ybbA – Uncharacterized ABC transporter ATP-binding protein YbbA in Escherichia coli

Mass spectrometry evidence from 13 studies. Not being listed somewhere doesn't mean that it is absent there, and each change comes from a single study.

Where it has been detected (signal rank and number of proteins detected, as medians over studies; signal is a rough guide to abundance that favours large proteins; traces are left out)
- cultured cells — #1100 of 2300 (9 studies, middle half 880 to 1400)
- biofilm — #1600 of 2400 (1 study)

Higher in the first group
- early stationary phase vs exponential phase — Escherichia coli K-12 DH5α cells grown in M9LB medium — 1.6x (n=3)
- stationary phase (22 h) vs exponential phase (3 h) — Escherichia coli BLR(DE3) cells grown in Luria Bertani broth — 11x (n=5)

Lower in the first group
- fur ryhB double deletion vs wild type, anaerobic growth — uropathogenic Escherichia coli CFT073 cells grown in MOPS glucose minimal medium — 1.8x (n=3)
- aerobic vs anaerobic growth, wild type — uropathogenic Escherichia coli CFT073 cells grown in MOPS glucose minimal medium — 2.5x (n=3)
- glucose plus casamino acids vs glucose only, strain LY177 — Escherichia coli cells grown in M9 minimal medium — 2x (n=3)

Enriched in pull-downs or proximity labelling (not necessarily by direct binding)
- DXPS-ABP 1 adduct pull-down vs biotin control — pull-downs from Escherichia coli MG1655 lysate with immobilized DXPS-ABP 1 adducts — 4.2x (n=3, technical repeats)